# Guanine nucleotide-binding protein 3 (APZ42_033471), Daphnia magna

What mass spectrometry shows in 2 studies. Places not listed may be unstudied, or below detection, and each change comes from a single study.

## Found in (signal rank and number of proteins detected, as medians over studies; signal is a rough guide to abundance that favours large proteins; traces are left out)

- gut  #2300 of 5000 (1 study)
- whole organism  #1600 of 2300 (1 study)
- whole body  #2200 of 4400 (1 study)